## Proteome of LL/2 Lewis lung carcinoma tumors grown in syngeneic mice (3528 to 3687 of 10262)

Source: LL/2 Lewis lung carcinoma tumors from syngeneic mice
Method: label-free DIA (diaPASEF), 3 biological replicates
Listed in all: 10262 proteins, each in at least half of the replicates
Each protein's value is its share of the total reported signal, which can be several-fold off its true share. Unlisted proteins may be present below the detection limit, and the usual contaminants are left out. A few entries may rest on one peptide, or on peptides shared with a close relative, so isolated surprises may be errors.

| Rank | Symbol | Accession | Name | Share (ppm) | Seen in |
| --- | --- | --- | --- | --- | --- |
| 3528 | Rab12 | P35283 | Ras-related protein Rab-12 | 33 | 3/3 |
| 3529 | Pip4p1 | Q3TWL2 | Type 1 phosphatidylinositol 4,5-bisphosphate 4-phosphatase | 33 | 3/3 |
| 3530 | Arhgap30 | Q640N3 | Rho GTPase-activating protein 30 | 33 | 3/3 |
| 3531 | P4ha2 | Q60716 | Prolyl 4-hydroxylase subunit alpha-2 | 33 | 3/3 |
| 3532 | Col12a1 | Q60847 | Collagen alpha-1(XII) chain | 33 | 3/3 |
| 3533 | Src | P05480 | Proto-oncogene tyrosine-protein kinase Src | 33 | 3/3 |
| 3534 | Ago1 | Q8CJG1 | Protein argonaute-1 | 33 | 3/3 |
| 3535 | Rsl24d1 | Q99L28 | Probable ribosome biogenesis protein RLP24 | 33 | 3/3 |
| 3536 | Vars2 | Q3U2A8 | Valine--tRNA ligase, mitochondrial | 33 | 3/3 |
| 3537 | Cks1b | P61025 | Cyclin-dependent kinases regulatory subunit 1 | 33 | 3/3 |
| 3538 | Ank3 | G5E8K5 | Ankyrin-3 | 33 | 3/3 |
| 3539 | Mrpl27 | Q99N92 | Large ribosomal subunit protein bL27m | 33 | 3/3 |
| 3540 | Heatr5a | Q5PRF0 | HEAT repeat-containing protein 5A | 33 | 3/3 |
| 3541 | Fermt2 | Q8CIB5 | Fermitin family homolog 2 | 33 | 3/3 |
| 3542 | Keap1 | Q9Z2X8 | Kelch-like ECH-associated protein 1 | 33 | 3/3 |
| 3543 | Flad1 | Q8R123 | FAD synthase | 33 | 3/3 |
| 3544 | Stxbp2 | Q64324 | Syntaxin-binding protein 2 | 33 | 3/3 |
| 3545 | Hfe | P70387 | Hereditary hemochromatosis protein homolog | 33 | 3/3 |
| 3546 | Dmap1 | Q9JI44 | DNA methyltransferase 1-associated protein 1 | 33 | 3/3 |
| 3547 | Aebp1 | Q640N1 | Adipocyte enhancer-binding protein 1 | 33 | 3/3 |
| 3548 | Clu | Q06890 | Clusterin | 33 | 3/3 |
| 3549 | Rab34 | Q64008 | Ras-related protein Rab-34 | 33 | 3/3 |
| 3550 | Psph | Q99LS3 | Phosphoserine phosphatase | 33 | 3/3 |
| 3551 | Chchd4 | Q8VEA4 | Mitochondrial intermembrane space import and assembly protein 40 | 33 | 3/3 |
| 3552 | Acta1 | P68134 | Actin, alpha skeletal muscle | 33 | 3/3 |
| 3553 | Pbrm1 | Q8BSQ9 | Protein polybromo-1 | 33 | 3/3 |
| 3554 | Inpp5k | Q8C5L6 | Inositol polyphosphate 5-phosphatase K | 33 | 3/3 |
| 3555 | Atp11c | Q9QZW0 | Phospholipid-transporting ATPase 11C | 33 | 3/3 |
| 3556 | Q8C3W1 | Q8C3W1 | Uncharacterized protein C1orf198 homolog | 33 | 3/3 |
| 3557 | Lrrfip2 | Q91WK0 | Leucine-rich repeat flightless-interacting protein 2 | 33 | 3/3 |
| 3558 | Thbs1 | P35441 | Thrombospondin-1 | 33 | 3/3 |
| 3559 | Sdad1 | Q80UZ2 | Protein SDA1 homolog | 33 | 3/3 |
| 3560 | Atp2a3 | Q64518 | Sarcoplasmic/endoplasmic reticulum calcium ATPase 3 | 33 | 3/3 |
| 3561 | Wdfy1 | E9Q4P1 | WD repeat and FYVE domain-containing protein 1 | 33 | 3/3 |
| 3562 | Selenom | Q8VHC3 | Selenoprotein M | 33 | 3/3 |
| 3563 | Fadd | Q61160 | FAS-associated death domain protein | 33 | 3/3 |
| 3564 | Tmem18 | Q3TUD9 | Transmembrane protein 18 | 33 | 3/3 |
| 3565 | Cdc7 | Q9Z0H0 | Cell division cycle 7-related protein kinase | 33 | 3/3 |
| 3566 | Lars2 | Q8VDC0 | Probable leucine--tRNA ligase, mitochondrial | 33 | 3/3 |
| 3567 | Cstf1 | Q99LC2 | Cleavage stimulation factor subunit 1 | 33 | 3/3 |
| 3568 | Septin10 | Q8C650 | Septin-10 | 33 | 3/3 |
| 3569 | Man2b2 | O54782 | Epididymis-specific alpha-mannosidase | 33 | 3/3 |
| 3570 | Grn | P28798 | Progranulin | 33 | 3/3 |
| 3571 | Sncg | Q9Z0F7 | Gamma-synuclein | 33 | 3/3 |
| 3572 | Crabp1 | P62965 | Cellular retinoic acid-binding protein 1 | 33 | 3/3 |
| 3573 | Pin4 | Q9CWW6 | Peptidyl-prolyl cis-trans isomerase NIMA-interacting 4 | 33 | 3/3 |
| 3574 | Tmem131 | O70472 | Transmembrane protein 131 | 33 | 3/3 |
| 3575 | Eif2ak2 | Q03963 | Interferon-induced, double-stranded RNA-activated protein kinase | 33 | 3/3 |
| 3576 | Vcpip1 | Q8CDG3 | Deubiquitinating protein VCPIP1 | 32 | 3/3 |
| 3577 | Mndal | D0QMC3 | Myeloid cell nuclear differentiation antigen-like protein | 32 | 3/3 |
| 3578 | Ccdc88a | Q5SNZ0 | Girdin | 32 | 3/3 |
| 3579 | Ahsg | P29699 | Alpha-2-HS-glycoprotein | 32 | 3/3 |
| 3580 | Alg3 | Q8K2A8 | Dol-P-Man:Man(5)GlcNAc(2)-PP-Dol alpha-1,3-mannosyltransferase | 32 | 3/3 |
| 3581 | Trappc1 | Q5NCF2 | Trafficking protein particle complex subunit 1 | 32 | 3/3 |
| 3582 | Slc27a1 | Q60714 | Long-chain fatty acid transport protein 1 | 32 | 3/3 |
| 3583 | Ube2r2 | Q6ZWZ2 | Ubiquitin-conjugating enzyme E2 R2 | 32 | 3/3 |
| 3584 | Rmdn1 | Q9DCV4 | Regulator of microtubule dynamics protein 1 | 32 | 3/3 |
| 3585 | Rragc | Q99K70 | Ras-related GTP-binding protein C | 32 | 3/3 |
| 3586 | Strn4 | P58404 | Striatin-4 | 32 | 3/3 |
| 3587 | Aldh1l2 | Q8K009 | Mitochondrial 10-formyltetrahydrofolate dehydrogenase | 32 | 3/3 |
| 3588 | Tmem123 | Q91Z22 | Porimin | 32 | 3/3 |
| 3589 | Toe1 | Q9D2E2 | Target of EGR1 protein 1 | 32 | 3/3 |
| 3590 | Rab9b | Q8BHH2 | Ras-related protein Rab-9B | 32 | 3/3 |
| 3591 | Rpusd4 | Q9CWX4 | Pseudouridylate synthase RPUSD4, mitochondrial | 32 | 3/3 |
| 3592 | Dpp9 | Q8BVG4 | Dipeptidyl peptidase 9 | 32 | 3/3 |
| 3593 | Ampd3 | O08739 | AMP deaminase 3 | 32 | 3/3 |
| 3594 | Stam | P70297 | Signal transducing adapter molecule 1 | 32 | 3/3 |
| 3595 | Crocc | Q8CJ40 | Rootletin | 32 | 3/3 |
| 3596 | Echdc1 | Q9D9V3 | Ethylmalonyl-CoA decarboxylase | 32 | 3/3 |
| 3597 | Tapt1 | Q4VBD2 | Transmembrane anterior posterior transformation protein 1 | 32 | 3/3 |
| 3598 | Cog5 | Q8C0L8 | Conserved oligomeric Golgi complex subunit 5 | 32 | 3/3 |
| 3599 | Eif2b2 | Q99LD9 | Translation initiation factor eIF2B subunit beta | 32 | 3/3 |
| 3600 | Hgh1 | Q8C3I8 | Protein HGH1 homolog | 32 | 3/3 |
| 3601 | Acbd5 | Q5XG73 | Acyl-CoA-binding domain-containing protein 5 | 32 | 3/3 |
| 3602 | Nadk | P58058 | NAD kinase | 32 | 3/3 |
| 3603 | Cc2d1b | Q8BRN9 | Coiled-coil and C2 domain-containing protein 1B | 32 | 3/3 |
| 3604 | Piezo1 | E2JF22 | Piezo-type mechanosensitive ion channel component 1 | 32 | 3/3 |
| 3605 | Zc3h15 | Q3TIV5 | Zinc finger CCCH domain-containing protein 15 | 32 | 3/3 |
| 3606 | Ptprj | Q64455 | Receptor-type tyrosine-protein phosphatase eta | 32 | 3/3 |
| 3607 | Ints10 | Q8K2A7 | Integrator complex subunit 10 | 32 | 3/3 |
| 3608 | Zbtb11 | G5E8B9 | Zinc finger and BTB domain-containing protein 11 | 32 | 3/3 |
| 3609 | Rprd1a | Q8VDS4 | Regulation of nuclear pre-mRNA domain-containing protein 1A | 32 | 3/3 |
| 3610 | Eny2 | Q9JIX0 | Transcription and mRNA export factor ENY2 | 32 | 3/3 |
| 3611 | Hddc2 | Q3SXD3 | 5'-deoxynucleotidase HDDC2 | 32 | 3/3 |
| 3612 | Sgce | O70258 | Epsilon-sarcoglycan | 32 | 3/3 |
| 3613 | Tfb1m | Q8JZM0 | Dimethyladenosine transferase 1, mitochondrial | 32 | 3/3 |
| 3614 | Atp2c1 | Q80XR2 | Calcium-transporting ATPase type 2C member 1 | 32 | 3/3 |
| 3615 | Mical1 | Q8VDP3 | [F-actin]-monooxygenase MICAL1 | 32 | 3/3 |
| 3616 | Snap29 | Q9ERB0 | Synaptosomal-associated protein 29 | 32 | 3/3 |
| 3617 | Tomm5 | B1AXP6 | Mitochondrial import receptor subunit TOM5 homolog | 32 | 3/3 |
| 3618 | Grcc10 | O35127 | Protein C10 | 32 | 3/3 |
| 3619 | Cirbp | P60824 | Cold-inducible RNA-binding protein | 32 | 3/3 |
| 3620 | Arl6ip6 | Q8BH07 | ADP-ribosylation factor-like protein 6-interacting protein 6 | 32 | 3/3 |
| 3621 | Slc12a4 | Q9JIS8 | Solute carrier family 12 member 4 | 32 | 3/3 |
| 3622 | Xpo4 | Q9ESJ0 | Exportin-4 | 32 | 3/3 |
| 3623 | Anapc5 | Q8BTZ4 | Anaphase-promoting complex subunit 5 | 32 | 3/3 |
| 3624 | Sumf2 | Q8BPG6 | Inactive C-alpha-formylglycine-generating enzyme 2 | 32 | 3/3 |
| 3625 | Ctsh | P49935 | Pro-cathepsin H | 32 | 3/3 |
| 3626 | Pelo | Q80X73 | Protein pelota homolog | 32 | 3/3 |
| 3627 | Samd9l | Q69Z37 | Sterile alpha motif domain-containing protein 9-like | 32 | 3/3 |
| 3628 | Pwwp2b | E9Q9M8 | PWWP domain-containing protein 2B | 32 | 3/3 |
| 3629 | Lcn2 | P11672 | Neutrophil gelatinase-associated lipocalin | 32 | 3/3 |
| 3630 | Retreg2 | Q6NS82 | Reticulophagy regulator 2 | 32 | 3/3 |
| 3631 | Enpp4 | Q8BTJ4 | Bis(5'-adenosyl)-triphosphatase enpp4 | 32 | 3/3 |
| 3632 | Sppl2a | Q9JJF9 | Signal peptide peptidase-like 2A | 32 | 3/3 |
| 3633 | Znrf3 | Q5SSZ7 | E3 ubiquitin-protein ligase ZNRF3 | 32 | 3/3 |
| 3634 | Igf1r | Q60751 | Insulin-like growth factor 1 receptor | 32 | 3/3 |
| 3635 | Gtf3c1 | Q8K284 | General transcription factor 3C polypeptide 1 | 32 | 3/3 |
| 3636 | Neto1 | Q8R4I7 | Neuropilin and tolloid-like protein 1 | 32 | 3/3 |
| 3637 | B4galt1 | P15535 | Beta-1,4-galactosyltransferase 1 | 32 | 3/3 |
| 3638 | Eml4 | Q3UMY5 | Echinoderm microtubule-associated protein-like 4 | 32 | 3/3 |
| 3639 | Dctn4 | Q8CBY8 | Dynactin subunit 4 | 32 | 3/3 |
| 3640 | Ppp2r5c | Q60996 | Serine/threonine-protein phosphatase 2A 56 kDa regulatory subunit gamma isoform | 31 | 3/3 |
| 3641 | Cul7 | Q8VE73 | Cullin-7 | 31 | 3/3 |
| 3642 | Mgll | O35678 | Monoglyceride lipase | 31 | 3/3 |
| 3643 | Gstz1 | Q9WVL0 | Maleylacetoacetate isomerase | 31 | 3/3 |
| 3644 | Mbnl2 | Q8C181 | Muscleblind-like protein 2 | 31 | 3/3 |
| 3645 | Nckap1l | Q8K1X4 | Nck-associated protein 1-like | 31 | 3/3 |
| 3646 | Sec24a | Q3U2P1 | Protein transport protein Sec24A | 31 | 3/3 |
| 3647 | Nagk | Q9QZ08 | N-acetyl-D-glucosamine kinase | 31 | 3/3 |
| 3648 | Golt1b | Q9CR60 | Vesicle transport protein GOT1B | 31 | 3/3 |
| 3649 | Ppp1r8 | Q8R3G1 | Nuclear inhibitor of protein phosphatase 1 | 31 | 3/3 |
| 3650 | Timmdc1 | Q8BUY5 | Complex I assembly factor TIMMDC1, mitochondrial | 31 | 3/3 |
| 3651 | Trmt61a | Q80XC2 | tRNA (adenine(58)-N(1))-methyltransferase catalytic subunit TRMT61A | 31 | 3/3 |
| 3652 | Dock11 | A2AF47 | Dedicator of cytokinesis protein 11 | 31 | 3/3 |
| 3653 | Alkbh5 | Q3TSG4 | RNA demethylase ALKBH5 | 31 | 3/3 |
| 3654 | Xrcc1 | Q60596 | DNA repair protein XRCC1 | 31 | 3/3 |
| 3655 | Arfgap2 | Q99K28 | ADP-ribosylation factor GTPase-activating protein 2 | 31 | 3/3 |
| 3656 | Otulinl | Q3TVP5 | Inactive ubiquitin thioesterase OTULINL | 31 | 3/3 |
| 3657 | Tor4a | Q8BH02 | Torsin-4A | 31 | 3/3 |
| 3658 | Gle1 | Q8R322 | mRNA export factor GLE1 | 31 | 3/3 |
| 3659 | Ppp1r12b | Q8BG95 | Protein phosphatase 1 regulatory subunit 12B | 31 | 3/3 |
| 3660 | Micu2 | Q8CD10 | Calcium uptake protein 2, mitochondrial | 31 | 3/3 |
| 3661 | Cd163 | Q2VLH6 | Scavenger receptor cysteine-rich type 1 protein M130 | 31 | 3/3 |
| 3662 | Arhgap18 | Q8K0Q5 | Rho GTPase-activating protein 18 | 31 | 3/3 |
| 3663 | Ptpn11 | P35235 | Tyrosine-protein phosphatase non-receptor type 11 | 31 | 3/3 |
| 3664 | Anapc1 | P53995 | Anaphase-promoting complex subunit 1 | 31 | 3/3 |
| 3665 | Stim2 | P83093 | Stromal interaction molecule 2 | 31 | 3/3 |
| 3666 | Trmt1 | Q3TX08 | tRNA (guanine(26)-N(2))-dimethyltransferase | 31 | 3/3 |
| 3667 | Taok3 | Q8BYC6 | Serine/threonine-protein kinase TAO3 | 31 | 3/3 |
| 3668 | Gatad2b | Q8VHR5 | Transcriptional repressor p66-beta | 31 | 3/3 |
| 3669 | Tor1b | Q9ER41 | Torsin-1B | 31 | 3/3 |
| 3670 | Fastkd2 | Q922E6 | FAST kinase domain-containing protein 2, mitochondrial | 31 | 3/3 |
| 3671 | Pofut2 | Q8VHI3 | GDP-fucose protein O-fucosyltransferase 2 | 31 | 3/3 |
| 3672 | Ccdc167 | Q9D162 | Coiled-coil domain-containing protein 167 | 31 | 3/3 |
| 3673 | Agfg1 | Q8K2K6 | Arf-GAP domain and FG repeat-containing protein 1 | 31 | 3/3 |
| 3674 | Gpsm3 | Q3U1Z5 | G-protein-signaling modulator 3 | 31 | 3/3 |
| 3675 | Cops7a | Q9CZ04 | COP9 signalosome complex subunit 7a | 31 | 3/3 |
| 3676 | Poglut3 | G5E897 | Protein O-glucosyltransferase 3 | 31 | 3/3 |
| 3677 | Plxna4 | Q80UG2 | Plexin-A4 | 31 | 3/3 |
| 3678 | Tmem19 | Q91W52 | Transmembrane protein 19 | 31 | 3/3 |
| 3679 | Mfsd5 | Q921Y4 | Molybdate-anion transporter | 31 | 3/3 |
| 3680 | Myrf | Q3UR85 | Myelin regulatory factor | 31 | 3/3 |
| 3681 | Ei24 | Q61070 | Etoposide-induced protein 2.4 | 31 | 3/3 |
| 3682 | Mecp2 | Q9Z2D6 | Methyl-CpG-binding protein 2 | 31 | 3/3 |
| 3683 | Nub1 | P54729 | NEDD8 ultimate buster 1 | 31 | 3/3 |
| 3684 | Cacna1a | P97445 | Voltage-dependent P/Q-type calcium channel subunit alpha-1A | 31 | 2/3 |
| 3685 | Surf6 | P70279 | Surfeit locus protein 6 | 31 | 3/3 |
| 3686 | Myl11 | P97457 | Myosin regulatory light chain 11 | 31 | 2/3 |
| 3687 | Steap2 | Q8BWB6 | Metalloreductase STEAP2 | 31 | 3/3 |